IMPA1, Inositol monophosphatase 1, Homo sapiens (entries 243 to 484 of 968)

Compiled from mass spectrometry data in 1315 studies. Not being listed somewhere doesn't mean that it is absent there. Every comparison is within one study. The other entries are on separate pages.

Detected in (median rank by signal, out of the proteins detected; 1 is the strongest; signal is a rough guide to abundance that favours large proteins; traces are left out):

• HUVEC | no. 1400 of 6500 (5 studies, 1300 to 3200)
• endometrium | no. 1100 of 4000 (1 study)
• BT-549 cells | no. 1400 of 5900 (4 studies, 320 to 2000)
• iPSC-derived cardiomyocytes | no. 1200 of 4600 (8 studies, middle half 910 to 1700)
• mitral valve | no. 970 of 3000 (1 study)
• skeletal muscle fibers | no. 880 of 2400 (5 studies, 610 to 1200)
• 451Lu cells | no. 1100 of 4000 (1 study)
• cerebral organoids | no. 1400 of 6100 (7 studies, 910 to 2900)
• ECRF24 cells | no. 1000 of 3300 (1 study)
• U2OS cells | no. 1300 of 5000 (19 studies, middle half 1100 to 1700)
• mature monocyte-derived dendritic cells (Homo sapiens with human herpesvirus 2) | no. 1100 of 3800 (1 study)
• HepaRG cells | no. 840 of 2200 (3 studies, 710 to 1100)
• carotid artery | no. 840 of 2200 (1 study)
• bladder cancer cell lines | no. 1300 of 4900 (1 study)
• thyroid gland | no. 1200 of 4100 (2 studies, 1100 to 1200)
• 786-O cells | no. 620 of 1200 (2 studies, 120 to 1100)
• BEAS-2B cells | no. 1300 of 5100 (2 studies, 1200 to 1400)
• bone marrow plasma cells | no. 1300 of 4900 (2 studies, 1200 to 1400)
• MD55A3 cells | no. 1600 of 7700 (1 study)
• meningioma | no. 840 of 2100 (1 study)
• A-498 cells | no. 1300 of 5300 (2 studies, 1100 to 1600)
• bone marrow | no. 1100 of 3800 (2 studies, 1000 to 1200)
• rectal cancer | no. 1100 of 4000 (1 study)
• fibroblasts (Homo sapiens with Murine respirovirus) | no. 1600 of 7300 (1 study)
• aortic smooth muscle cells | no. 1300 of 5300 (1 study)
• 1321N1 cells | no. 1900 of 11000 (1 study)
• saliva | no. 550 of 910 (2 studies, 430 to 670)
• iPSC-derived macrophages | no. 1200 of 4500 (4 studies, 1000 to 1800)
• tumor-associated macrophages | no. 1300 of 4700 (2 studies, 970 to 1500)
• vertebral bone marrow | no. 510 of 760 (1 study)
• SK-OV-3 cells | no. 1200 of 4400 (4 studies, 970 to 2200)
• MEG-01 cells | no. 1600 of 7300 (2 studies)
• honeycomb cyst airway | no. 1100 of 3500 (1 study)
• thymus | no. 1000 of 3100 (1 study)
• cultured adipocytes | no. 1400 of 6000 (1 study)
• perirhinal cortex | no. 1300 of 4900 (1 study)
• NALM-6 cells | no. 1700 of 8100 (1 study)
• ChiPS4 cells | no. 1100 of 3900 (1 study)
• spinal cord | no. 530 of 820 (1 study)
• mesenchymal stem cells | no. 1500 of 6300 (3 studies, 1500 to 3800)
• dermal interstitial fluid | no. 560 of 900 (1 study)
• pleura | no. 1400 of 5500 (1 study)
• liver metastasis | no. 1600 of 7000 (1 study)
• blood platelets | no. 820 of 1900 (3 studies, 750 to 1200)
• Mono-Mac-6 cells | no. 1400 of 6000 (1 study)
• cardiac fibroblasts | no. 1200 of 3900 (1 study)
• A549 cells (Homo sapiens with Influenza B virus) | no. 1400 of 5300 (1 study)
• H9 embryonic stem cells | no. 1300 of 4600 (1 study)
• myotubes | no. 1300 of 4800 (1 study)
• U-87 MG cells | no. 1300 of 5200 (4 studies, 1000 to 1600)
• giant cell tumor of bone cells | no. 1600 of 7000 (1 study)
• brainstem organoids | no. 1000 of 3000 (1 study)
• HEL cells | no. 1400 of 5500 (1 study)
• 22Rv1 cells | no. 1400 of 5200 (7 studies, 620 to 3300)
• induced regulatory T cells | no. 1100 of 3500 (1 study)
• cultured cancer cells | no. 1700 of 8300 (1 study)
• cerebellar cortex | no. 730 of 1500 (1 study)
• adrenal gland | no. 1500 of 6300 (3 studies, 1000 to 2400)
• 3D bone model | no. 1100 of 3300 (1 study)
• lung | no. 1300 of 4700 (7 studies, 940 to 1800)
• LNCaP cells | no. 1300 of 5000 (8 studies, middle half 1100 to 1500)
• BE(2)-C cells | no. 1400 of 5400 (2 studies, 1300 to 1500)
• U1 cells (Homo sapiens with Human immunodeficiency virus 1) | no. 1500 of 6400 (1 study)
• T-ALL cells | no. 1300 of 4800 (2 studies, 1200 to 1400)
• MDA-MB-231 cells | no. 1300 of 4300 (38 studies, middle half 1000 to 1700)
• entorhinal cortex | no. 1300 of 4800 (1 study)
• Mast97 cells | no. 1800 of 8700 (1 study)
• dental pulp stem cells | no. 1300 of 4400 (1 study)
• colon | no. 1300 of 4300 (9 studies, middle half 1200 to 1600)
• gingival crevicular fluid | no. 570 of 880 (1 study)
• SK-MEL-2 cells | no. 1600 of 6600 (1 study)
• glioblastoma tumor | no. 1100 of 3100 (1 study)
• Kasumi-1 cells | no. 1300 of 4500 (3 studies, 1100 to 2600)
• A1847 cells | no. 1300 of 4400 (1 study)
• THP-1 cells (Homo sapiens with Mycobacterium marinum) | no. 1100 of 3100 (1 study)
• AML blasts | no. 1500 of 5800 (2 studies, 710 to 2200)
• ACHN cells | no. 1100 of 3400 (1 study)
• left ventricle myocardium | no. 1000 of 2700 (2 studies, 480 to 1600)
• lateral ganglionic eminence | no. 540 of 770 (1 study)
• synovial membrane | no. 1600 of 7000 (1 study)
• PC-3 and PC-3M cells | no. 1000 of 2600 (1 study)
• fibroblasts | no. 1600 of 6800 (5 studies, 1300 to 3100)
• GAMG cells | no. 1600 of 7000 (2 studies, 1600 to 1700)
• IMR-32 cells | no. 1100 of 3200 (1 study)
• HPNE cells | no. 1400 of 4900 (1 study)
• synovial fibroblasts | no. 1300 of 4100 (2 studies, 730 to 1800)
• A549 cells (Homo sapiens with Simian adenovirus Y25 with Severe acute respiratory syndrome coronavirus 2) | no. 1600 of 6400 (1 study)
• SK-N-BE(2) cells | no. 1600 of 6600 (2 studies, 1400 to 1700)
• HFF-1 cells | no. 1400 of 5400 (3 studies, 1400 to 2900)
• exocrine pancreas | no. 1500 of 5800 (2 studies, 1200 to 1800)
• EGI-1 cells | no. 1500 of 5800 (1 study)
• iPSC-derived microglia | no. 1400 of 4800 (4 studies, 1000 to 1600)
• brain organoids (Homo sapiens with Oropouche virus) | no. 1400 of 5200 (1 study)
• cortical organoids | no. 1400 of 4900 (4 studies, 980 to 2000)
• CaOV3 cells | no. 1400 of 5000 (1 study)
• monocyte-derived macrophages | no. 1400 of 5000 (8 studies, middle half 1200 to 1700)
• CA1 region of hippocampus | no. 1500 of 5300 (1 study)
• bone marrow stromal cells | no. 1100 of 2800 (2 studies, 960 to 1200)
• SKOV3-IP1 cells | no. 1600 of 6300 (1 study)
• nasal epithelium ALI culture | no. 1300 of 4300 (1 study)
• THP-1 cells (Homo sapiens with Semliki Forest virus) | no. 1400 of 4900 (1 study)
• differentiated SH-SY5Y cells | no. 730 of 1300 (1 study)
• seminal vesicle | no. 860 of 1800 (1 study)
• left atrial appendage | no. 940 of 2200 (1 study)
• cancer-associated fibroblasts | no. 1700 of 6700 (2 studies, 1000 to 2300)
• glomerulus | no. 1100 of 2900 (2 studies)
• H4 neuroglioma cells | no. 1200 of 3500 (1 study)
• teratoma | no. 1200 of 3400 (1 study)
• Hep3B2.1-7 cells | no. 1700 of 6600 (1 study)
• iPSC-derived myoblasts | no. 1500 of 5700 (1 study)
• Flp-In T-REx 293 cells | no. 1900 of 8300 (1 study)
• colorectal cancer organoids | no. 1600 of 6200 (3 studies, 510 to 2500)
• OPM-2 cells | no. 1800 of 8100 (1 study)
• pancreatic stellate cells | no. 1100 of 2800 (2 studies, 860 to 1300)
• spleen | no. 1200 of 3200 (1 study)
• prostate | no. 1000 of 2500 (3 studies, 1000 to 2300)
• mammary epithelial and breast cancer cell lines | no. 1400 of 4300 (1 study)
• A549 cells (Homo sapiens with Severe acute respiratory syndrome coronavirus 2) | no. 1400 of 4500 (3 studies, 1300 to 1600)
• patient-derived glioblastoma cells | no. 1300 of 4100 (1 study)
• H4 cells | no. 1500 of 5100 (1 study)
• SW480 cells | no. 1700 of 6700 (8 studies, middle half 1100 to 2000)
• pancreatic tumor | no. 1500 of 5100 (4 studies, 1300 to 3100)
• small airway | no. 1100 of 2600 (1 study)
• trigeminal ganglion | no. 1000 of 2300 (1 study)
• urinary bladder | no. 1400 of 4600 (1 study)
• nasal epithelium ALI culture (Homo sapiens with Severe acute respiratory syndrome coronavirus 2) | no. 1400 of 4300 (1 study)
• NCI-H292 cells | no. 1600 of 6000 (1 study)
• vertebra | no. 1600 of 5700 (1 study)
• Capan-2 cells | no. 1500 of 4900 (1 study)
• H441 cells | no. 1800 of 7700 (2 studies, 1700 to 2000)
• VCaP cells | no. 1700 of 6300 (2 studies, 1500 to 1800)
• tumor | no. 1700 of 6200 (1 study)
• ReN-derived astrocytes | no. 1000 of 2300 (1 study)
• MelJuSo cells | no. 1500 of 5000 (2 studies, 1100 to 1900)
• activated CD4+ T cells | no. 1200 of 3400 (1 study)
• brain endothelial cells | no. 2000 of 8500 (1 study)
• dermal fibroblasts | no. 1600 of 5700 (9 studies, middle half 1500 to 1700)
• HEK293T cells | no. 1500 of 5300 (43 studies, middle half 1300 to 1800)
• kidney tubules | no. 1500 of 5000 (1 study)
• lymphoblastoid cells | no. 1300 of 3600 (2 studies, 990 to 1600)
• paraganglioma | no. 1200 of 3500 (1 study)
• iPSC-derived neural cells | no. 1900 of 8300 (1 study)
• MM6 cells | no. 1600 of 5900 (1 study)
• embryonic stem cells | no. 1800 of 7200 (5 studies, 1100 to 2800)
• DAOY cells | no. 1600 of 5900 (2 studies, 1100 to 2200)
• pancreatic ductal adenocarcinoma xenograft (Homo sapiens with Mus musculus) | no. 1100 of 2800 (1 study)
• LS1034 cells | no. 1900 of 7900 (1 study)
• osteosarcoma cells | no. 1800 of 7100 (1 study)
• midbrain organoids | no. 1400 of 4400 (2 studies, 890 to 1900)
• macrophages | no. 1300 of 3600 (2 studies, 1200 to 1400)
• Flp-In 293 cells | no. 1900 of 7700 (1 study)
• high-grade glioma | no. 1300 of 3500 (2 studies, 1100 to 1500)
• MCF10A cells | no. 1600 of 5600 (9 studies, middle half 1300 to 1800)
• intestine | no. 1000 of 2200 (1 study)
• HFFF-TERT fibroblasts (Homo sapiens with human cytomegalovirus) | no. 1600 of 5800 (1 study)
• pericytes | no. 1700 of 6500 (1 study)
• SIG-M5 cells | no. 1700 of 5800 (1 study)
• induced pluripotent stem cells | no. 1900 of 7300 (18 studies, middle half 1600 to 2300)
• LGG275 astrocytoma cells | no. 1600 of 5300 (1 study)
• colon mucosa | no. 1300 of 3700 (4 studies, 1200 to 1900)
• skull | no. 1600 of 5100 (1 study)
• HaCaT cells (Homo sapiens with Human alphaherpesvirus 1) | no. 1700 of 5800 (1 study)
• AML cells | no. 1700 of 5800 (4 studies, 780 to 2300)
• subcutaneous adipose tissue | no. 1500 of 4800 (2 studies, 730 to 2300)
• glioblastoma cells | no. 1600 of 5000 (6 studies, 670 to 2500)
• JJN-3 cells | no. 2000 of 8400 (1 study)
• tumor interstitial fluid | no. 1000 of 2200 (1 study)
• SD-1 cells | no. 1700 of 5700 (1 study)
• MRC-5 cells | no. 1700 of 5900 (1 study)
• SK-MEL-239 cells | no. 1500 of 4700 (1 study)
• PL-21 cells | no. 1700 of 5700 (1 study)
• LOUCY cells | no. 1300 of 3600 (1 study)
• HFFF-TERT fibroblasts (Homo sapiens with Vaccinia virus) | no. 1900 of 6900 (2 studies, 1600 to 2100)
• HGEK-16 gingival keratinocytes (Homo sapiens with Aggregatibacter aphrophilus with Aggregatibacter actinomycetemcomitans) | no. 1300 of 3300 (1 study)
• Ramos cells | no. 1500 of 4500 (5 studies, 1100 to 2100)
• MRC-5 cells (Homo sapiens with Simian adenovirus Y25 with Severe acute respiratory syndrome coronavirus 2) | no. 1700 of 5900 (1 study)
• pericytes (Homo sapiens with Severe acute respiratory syndrome coronavirus 2) | no. 1800 of 6500 (1 study)
• prostate tumor xenograft | no. 870 of 1500 (1 study)
• myoblasts | no. 1300 of 3400 (1 study)
• SK-N-BE(2) cells (Homo sapiens with Human alphaherpesvirus 3) | no. 1700 of 5600 (1 study)
• pericytes (Homo sapiens with Human immunodeficiency virus 1 with Severe acute respiratory syndrome coronavirus 2) | no. 1800 of 6500 (1 study)
• thrombus | no. 940 of 1800 (2 studies, 760 to 1100)
• OE19 cells | no. 1300 of 3200 (1 study)
• OVCAR-3 cells | no. 2100 of 8700 (2 studies, 1300 to 2900)
• ovarian clear cell carcinoma cells | no. 1800 of 6100 (1 study)
• SK-MEL-147 cells | no. 2000 of 8000 (1 study)
• pluripotent stem cells | no. 1700 of 5600 (1 study)
• HFFF-TERT fibroblasts | no. 1900 of 6900 (2 studies, 1600 to 2100)
• RPE1 cells | no. 1400 of 3800 (4 studies, 1100 to 2100)
• MEL202 R625G-DEG cells | no. 2000 of 7900 (1 study)
• AC16 cells | no. 1800 of 6500 (2 studies, 1700 to 1900)
• SNU-387 cells | no. 1800 of 6300 (2 studies, 1300 to 2300)
• keratinocytes | no. 1500 of 4100 (6 studies, 1200 to 2200)
• lung tumor | no. 1700 of 5700 (4 studies, 960 to 3200)
• K562 cells | no. 1800 of 5900 (23 studies, middle half 1200 to 2200)
• blood outgrowth endothelial cells | no. 2100 of 8300 (1 study)
• low-density neutrophils | no. 1300 of 3200 (1 study)
• Caki-2 cells | no. 1300 of 3300 (1 study)
• trophectoderm-like cells | no. 2100 of 8600 (1 study)
• differentiated neural progenitor cells | no. 1800 of 5900 (1 study)
• HFFF-TERT fibroblasts (Homo sapiens with Human betaherpesvirus 5) | no. 1900 of 7000 (2 studies, 1600 to 2200)
• SK-N-SH cells (Homo sapiens with Severe acute respiratory syndrome coronavirus 2) | no. 1600 of 4600 (1 study)
• myoblasts (Homo sapiens with Zika virus) | no. 1300 of 3300 (1 study)
• cerebrospinal fluid | no. 840 of 1300 (5 studies, 500 to 1000)
• peripheral blood leukemia cells | no. 1700 of 5600 (3 studies, 1600 to 2000)
• HEK293 cells | no. 1800 of 5900 (49 studies, middle half 1300 to 2100)
• luminal progenitor cells | no. 1800 of 5800 (1 study)
• skin organoid epidermis | no. 1900 of 7100 (1 study)
• HEK293T cells (Homo sapiens with Severe acute respiratory syndrome coronavirus 2) | no. 1700 of 5200 (1 study)
• air-liquid interface bronchial epithelial cultures (Homo sapiens with Rhinovirus C) | no. 1000 of 1900 (1 study)
• HGEK-16 gingival keratinocytes (Homo sapiens with Aggregatibacter actinomycetemcomitans) | no. 1300 of 3300 (1 study)
• MNT-1 cells | no. 1800 of 5800 (2 studies, 1300 to 2200)
• tonsil | no. 1400 of 3600 (2 studies, 840 to 1900)
• bone marrow mesenchymal stem cells | no. 1500 of 4000 (3 studies, 870 to 2200)
• QH cells | no. 1400 of 3500 (1 study)
• right atrial appendage | no. 1500 of 3900 (1 study)
• SK-N-BE(2)-C cells | no. 1600 of 4700 (1 study)
• ascending colon | no. 1100 of 2300 (1 study)
• pancreatic duct-like organoids | no. 1700 of 5200 (2 studies, 1200 to 2200)
• lung endothelial cells | no. 2200 of 8500 (1 study)
• OCI-AML5 cells | no. 1800 of 5900 (1 study)
• OMM2.5 cells | no. 1400 of 3400 (1 study)
• MDA-MB-231-LM2 cells | no. 1800 of 5600 (1 study)
• iPSC-derived cardioids | no. 1600 of 4600 (1 study)
• prostate tumor orthograft (Homo sapiens with Mus musculus) | no. 1300 of 3000 (1 study)
• triple-negative breast cancer cells | no. 1100 of 2300 (1 study)
• esophagus | no. 1600 of 4600 (4 studies, 1500 to 1700)
• femoral artery | no. 1400 of 3600 (1 study)
• jejunal enteroids | no. 2000 of 6700 (1 study)
• colorectal tumor | no. 1500 of 4000 (5 studies, 1100 to 1800)
• liver endothelial cells | no. 2200 of 8400 (1 study)
• SKM-1 cells | no. 1900 of 6000 (1 study)
• brown adipocytes | no. 1300 of 3100 (1 study)
• MOLT-16 cells | no. 1400 of 3400 (1 study)
• endothelial colony forming cells | no. 2200 of 8300 (1 study)
• cardiac endothelial cells | no. 2200 of 8400 (1 study)
• breast | no. 2000 of 6600 (2 studies, 1700 to 2300)
• A375R cells | no. 1800 of 5600 (1 study)
• PLB-985 cells | no. 1900 of 5900 (1 study)
• stratum corneum | no. 1400 of 3500 (1 study)
• HT-1080 cells | no. 1700 of 5000 (5 studies, 1300 to 3900)
• Huh7 cells (Homo sapiens with Zika virus) | no. 1000 of 1800 (1 study)